OJA1212_C06.19 Os02g0104800 protein, Oryza sativa

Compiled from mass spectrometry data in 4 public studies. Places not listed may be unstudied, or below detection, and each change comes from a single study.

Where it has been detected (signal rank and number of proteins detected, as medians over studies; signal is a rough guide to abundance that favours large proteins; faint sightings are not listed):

seed | rank 1200 of 6000 (1 study)
leaf | rank 2300 of 7000 (2 studies, 2100 to 2500)
shoot | rank 2400 of 4300 (1 study)
shoot (Oryza sativa with Rhizoctonia solani) | rank 2400 of 4300 (1 study)

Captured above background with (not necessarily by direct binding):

pull-down from GPX1-overexpressing line vs wild type [pull-downs from native extracts of 2-week-old rice seedlings]: 4.7x (n=3)

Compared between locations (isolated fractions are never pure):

seed vs leaf [Oryza sativa]: 2x higher (n=3)